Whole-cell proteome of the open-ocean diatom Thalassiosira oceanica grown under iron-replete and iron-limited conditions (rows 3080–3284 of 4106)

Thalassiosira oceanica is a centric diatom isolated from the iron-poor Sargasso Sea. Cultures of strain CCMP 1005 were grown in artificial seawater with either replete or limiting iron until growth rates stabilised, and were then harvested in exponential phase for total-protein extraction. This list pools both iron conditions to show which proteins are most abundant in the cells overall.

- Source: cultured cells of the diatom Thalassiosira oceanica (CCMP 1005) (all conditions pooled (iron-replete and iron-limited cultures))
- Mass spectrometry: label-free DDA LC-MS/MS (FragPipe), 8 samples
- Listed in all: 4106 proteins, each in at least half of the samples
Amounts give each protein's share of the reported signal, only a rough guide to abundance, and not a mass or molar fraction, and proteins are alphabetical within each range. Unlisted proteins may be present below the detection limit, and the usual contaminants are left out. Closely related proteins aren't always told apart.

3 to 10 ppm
- THAOC_00054 – RecF/RecN/SMC N-terminal domain-containing protein
- THAOC_00252 – Uncharacterized protein
- THAOC_00277 – Phosphoenolpyruvate carboxylase
- THAOC_00338 – Uncharacterized protein
- THAOC_00500 – Rhodanese domain-containing protein
- THAOC_01231 – NAD-dependent epimerase/dehydratase domain-containing protein
- THAOC_01392 – Fe2OG dioxygenase domain-containing protein
- THAOC_01700 – Uncharacterized protein
- THAOC_01933 – Solute-binding protein family 3/N-terminal domain-containing protein
- THAOC_02188 – PH domain-containing protein
- THAOC_02416 – Uncharacterized protein
- THAOC_02464 – Mitochondrial-processing peptidase subunit beta
- THAOC_02646 – TLDc domain-containing protein
- THAOC_02676 – WW domain-containing protein
- THAOC_02759 – Uncharacterized protein
- THAOC_02809 – Helicase-associated domain-containing protein
- THAOC_02815 – Alcohol dehydrogenase iron-type/glycerol dehydrogenase GldA domain-containing protein
- THAOC_02827 – NADH:ubiquinone oxidoreductase intermediate-associated protein 30 domain-containing protein
- THAOC_02897 – MORN repeat-containing protein 5
- THAOC_02914 – Ammonium transporter
- THAOC_02989 – Enoyl-CoA hydratase/isomerase domain-containing protein
- THAOC_03000 – Uncharacterized protein
- THAOC_03015 – HIG1 domain-containing protein
- THAOC_03174 – Uncharacterized protein
- THAOC_03285 – Cytochrome b5 heme-binding domain-containing protein
- THAOC_03294 – Translation initiation factor IF-2 N-terminal domain-containing protein
- THAOC_03323 – Selenoprotein F/M domain-containing protein
- THAOC_03411 – Metallo-beta-lactamase domain-containing protein
- THAOC_03412 – Nucleotid_trans domain-containing protein
- THAOC_03435 – DUF1749-domain-containing protein
- THAOC_03482 – Uncharacterized protein
- THAOC_03583 – TRASH domain-containing protein
- THAOC_03832 – Uncharacterized protein
- THAOC_04227 – Uncharacterized protein
- THAOC_04352 – Helicase ATP-binding domain-containing protein
- THAOC_04413 – Uncharacterized protein
- THAOC_04460 – UDP-glucose 4-epimerase
- THAOC_04535 – EF-hand domain-containing protein
- THAOC_04551 – Uncharacterized protein
- THAOC_05120 – Ribulose-phosphate 3-epimerase
- THAOC_05150 – ANK_REP_REGION domain-containing protein
- THAOC_05318 – Ubiquitin-like domain-containing protein
- THAOC_05320 – Pribosyltran domain-containing protein
- THAOC_05828 – 30S ribosomal protein S17, chloroplastic
- THAOC_05914 – Uncharacterized protein
- THAOC_06063 – Uncharacterized protein
- THAOC_06288 – Uncharacterized protein
- THAOC_06363 – Isochorismatase-like domain-containing protein
- THAOC_06491 – Uncharacterized protein
- THAOC_06627 – PUL domain-containing protein
- THAOC_06714 – N-acetyltransferase domain-containing protein
- THAOC_06820 – PAP_fibrillin domain-containing protein
- THAOC_07413 – VOC domain-containing protein
- THAOC_08066 – PPC domain-containing protein
- THAOC_08215 – CSN8/PSMD8/EIF3K domain-containing protein
- THAOC_08485 – Uncharacterized protein
- THAOC_08538 – Uncharacterized protein
- THAOC_08540 – DUF6824 domain-containing protein
- THAOC_08814 – Uncharacterized protein
- THAOC_09416 – Transmembrane protein
- THAOC_09449 – Uncharacterized protein
- THAOC_09473 – Uncharacterized protein
- THAOC_09518 – SRP40_C domain-containing protein
- THAOC_09579 – ENTH domain-containing protein
- THAOC_09634 – Uncharacterized protein
- THAOC_09688 – Aspartoacylase
- THAOC_09867 – AMP-dependent synthetase/ligase domain-containing protein
- THAOC_09911 – DNA-(apurinic or apyrimidinic site) lyase
- THAOC_09979 – HTTM domain-containing protein
- THAOC_10058 – EH domain-containing protein
- THAOC_10098 – RuvB-like helicase
- THAOC_10158 – Helicase-associated domain-containing protein
- THAOC_10302 – Nucleotid_trans domain-containing protein
- THAOC_10368 – Aspartate aminotransferase
- THAOC_10643 – AP complex mu/sigma subunit domain-containing protein
- THAOC_10781 – VPS37 C-terminal domain-containing protein
- THAOC_10803 – PDZ domain-containing protein
- THAOC_11087 – PPIase cyclophilin-type domain-containing protein
- THAOC_11388 – HSA domain-containing protein
- THAOC_11481 – Uncharacterized protein
- THAOC_11629 – NADH:ubiquinone oxidoreductase intermediate-associated protein 30 domain-containing protein
- THAOC_11635 – SAYSvFN domain-containing protein
- THAOC_11719 – Uncharacterized protein
- THAOC_12648 – inositol-3-phosphate synthase
- THAOC_12931 – USP domain-containing protein
- THAOC_13151 – Uncharacterized protein
- THAOC_13201 – Methyltransferase type 11 domain-containing protein
- THAOC_13386 – Protein kinase domain-containing protein
- THAOC_13524 – Uncharacterized protein
- THAOC_13583 – Uncharacterized protein
- THAOC_14744 – Glucosamine/galactosamine-6-phosphate isomerase domain-containing protein
- THAOC_15144 – FAD-binding domain-containing protein
- THAOC_15469 – Cytochrome P450
- THAOC_15638 – Surfeit locus protein 4
- THAOC_15783 – J domain-containing protein
- THAOC_15870 – LNR domain-containing protein
- THAOC_15886 – Chitin-binding type-2 domain-containing protein
- THAOC_16096 – Uncharacterized protein
- THAOC_16135 – NADP-dependent oxidoreductase domain-containing protein
- THAOC_16179 – Uncharacterized protein
- THAOC_16414 – NET domain-containing protein
- THAOC_16545 – Uncharacterized protein
- THAOC_16603 – Uncharacterized protein
- THAOC_16726 – Uncharacterized protein
- THAOC_16774 – Mitochondrial import inner membrane translocase subunit TIM22
- THAOC_17020 – Uncharacterized protein
- THAOC_17228 – Ribonuclease T(2)
- THAOC_17259 – Choloylglycine hydrolase/NAAA C-terminal domain-containing protein
- THAOC_17282 – Thioredoxin domain-containing protein
- THAOC_17350 – Protein kinase domain-containing protein
- THAOC_17560 – Chromo domain-containing protein
- THAOC_17849 – PPM-type phosphatase domain-containing protein
- THAOC_18605 – GRIP domain-containing protein
- THAOC_18718 – Uncharacterized protein
- THAOC_19041 – Uncharacterized protein
- THAOC_19604 – Uncharacterized protein
- THAOC_19688 – Uncharacterized protein
- THAOC_19726 – Uncharacterized protein
- THAOC_19825 – Uncharacterized protein
- THAOC_20242 – Uncharacterized protein
- THAOC_20255 – Uncharacterized protein
- THAOC_20282 – Leucine-rich repeat-containing N-terminal plant-type domain-containing protein
- THAOC_20530 – Phosphatidylserine decarboxylase
- THAOC_20736 – ABC transporter domain-containing protein
- THAOC_20957 – Uncharacterized protein
- THAOC_21009 – Uncharacterized protein
- THAOC_21220 – GST N-terminal domain-containing protein
- THAOC_21345 – FAS1 domain-containing protein
- THAOC_21629 – Uncharacterized protein
- THAOC_21845 – Glutaredoxin domain-containing protein
- THAOC_22023 – Helicase-associated domain-containing protein
- THAOC_22051 – Uncharacterized protein
- THAOC_22556 – Uncharacterized protein
- THAOC_22730 – Uncharacterized protein
- THAOC_23116 – Uncharacterized protein
- THAOC_23184 – Uncharacterized protein
- THAOC_24008 – SWIB domain-containing protein
- THAOC_24213 – SHOCT domain-containing protein
- THAOC_24358 – HTH myb-type domain-containing protein
- THAOC_24605 – PH domain-containing protein
- THAOC_24924 – RING-CH-type domain-containing protein
- THAOC_25033 – Non-structural maintenance of chromosomes element 1 homolog
- THAOC_25819 – Peptidase S1 domain-containing protein
- THAOC_25870 – Uncharacterized protein
- THAOC_26281 – Uncharacterized protein
- THAOC_26571 – Uncharacterized protein
- THAOC_27511 – GST N-terminal domain-containing protein
- THAOC_27662 – Uncharacterized protein
- THAOC_27858 – Uncharacterized protein
- THAOC_27864 – Kringle domain-containing protein
- THAOC_27960 – ACT domain-containing protein
- THAOC_28056 – G_PROTEIN_RECEP_F3_4 domain-containing protein
- THAOC_28260 – Uncharacterized protein
- THAOC_28698 – Uncharacterized protein
- THAOC_29230 – Glutamine-dependent NAD(+) synthetase
- THAOC_29428 – Pyruvate kinase
- THAOC_29959 – Protein kinase domain-containing protein
- THAOC_29974 – Plastid lipid-associated protein/fibrillin conserved domain-containing protein
- THAOC_30285 – NAC-A/B domain-containing protein
- THAOC_30368 – Uncharacterized protein
- THAOC_30492 – Spondin domain-containing protein
- THAOC_30496 – NAD(P)-binding domain-containing protein
- THAOC_30891 – UBC core domain-containing protein
- THAOC_31222 – GHMP kinase C-terminal domain-containing protein
- THAOC_31279 – Pseudouridine synthase RsuA/RluA-like domain-containing protein
- THAOC_31333 – 4-hydroxy-tetrahydrodipicolinate synthase
- THAOC_31409 – OBG-type G domain-containing protein
- THAOC_31542 – Protein kinase domain-containing protein
- THAOC_31580 – Uncharacterized protein
- THAOC_32027 – Importin N-terminal domain-containing protein
- THAOC_32115 – Alliinase C-terminal domain-containing protein
- THAOC_32128 – 30S ribosomal protein S9, chloroplastic
- THAOC_32589 – Uncharacterized protein
- THAOC_32622 – Uncharacterized protein
- THAOC_32677 – Cytochrome b561 domain-containing protein
- THAOC_32723 – O-fucosyltransferase family protein
- THAOC_33052 – Uncharacterized protein
- THAOC_33154 – Mitochondrial carrier protein
- THAOC_33339 – 1,4-dihydroxy-2-naphthoyl-CoA synthase
- THAOC_33529 – Methylmalonic aciduria and homocystinuria type D protein
- THAOC_33658 – Uncharacterized protein
- THAOC_33797 – Guanylate cyclase domain-containing protein
- THAOC_34052 – nicotinate phosphoribosyltransferase
- THAOC_34330 – Helicase-associated domain-containing protein
- THAOC_34367 – Acyl-CoA dehydrogenase
- THAOC_34378 – Uncharacterized protein
- THAOC_34433 – Mitochondrial carrier protein
- THAOC_34605 – BEACH domain-containing protein
- THAOC_34624 – Uncharacterized protein
- THAOC_34690 – Uncharacterized protein
- THAOC_34727 – protein-tyrosine sulfotransferase
- THAOC_35132 – Calcineurin-like phosphoesterase domain-containing protein
- THAOC_35460 – Uncharacterized protein
- THAOC_35647 – Uncharacterized protein
- THAOC_36075 – DUF7495 domain-containing protein
- THAOC_36262 – ZT_dimer domain-containing protein
- THAOC_36492 – ANK_REP_REGION domain-containing protein
- THAOC_36506 – Glutathione gamma-glutamylcysteinyltransferase
- THAOC_36927 – STI1 domain-containing protein
- THAOC_37074 – Uncharacterized protein
- THAOC_37225 – 4a-hydroxytetrahydrobiopterin dehydratase
- THAOC_37438 – PCI domain-containing protein
- THAOC_37697 – CRAL-TRIO domain-containing protein
- THAOC_37788 – PX domain-containing protein
- THAOC_37919 – Uncharacterized protein